## ADAMTS-like 5 (Adamtsl5) in Mus musculus

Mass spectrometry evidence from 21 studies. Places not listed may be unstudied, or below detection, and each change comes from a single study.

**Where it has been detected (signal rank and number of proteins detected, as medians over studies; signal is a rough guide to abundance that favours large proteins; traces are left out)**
thoracic aorta — rank 1500 of 7900 (1 study)
quadriceps muscle — rank 1500 of 4000 (1 study)
right ventricle — rank 1700 of 4900 (1 study)
heart — rank 2200 of 4700 (12 studies, middle half 1600 to 2400)
cardiomyocytes — rank 2400 of 5500 (1 study)
aorta — rank 2800 of 4600 (2 studies, 2300 to 3200)

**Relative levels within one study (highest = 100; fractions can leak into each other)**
heart 100, subcutaneous white adipose tissue 31, lung 29, gonadal adipose tissue 24, down to stomach 21

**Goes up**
whole aorta of Srf-floxed mice treated with tamoxifen | smooth muscle Srf knockout vs Cre-negative control | 1.9× (n=6)
heart tissue of mice | heterozygous Chchd10 mutant knock-in vs wild type | 1.5× (n=4)
hearts of mice | Rbm20-R636Q homozygous (DCM) vs wild type, both given PBS | 1.4× (n=4)
back skin of mice | old vs young | 1.7× (n=4)

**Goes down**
duodenum of adult MCPT5Cre x ST2f/f mast cell ST2 conditional knockout mice | Hpb infection (day 14) vs naive, in mast cell ST2 cKO mice | 1.8× (n=4)
right ventricle of adult mice | chronic hypoxia vs standard chow diet (normoxia) | 1.6× (n=4)

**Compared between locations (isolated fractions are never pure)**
Mus musculus nuclear extract | lung vs liver, ZT10 | quantified only in Lung ZT10 (n=3)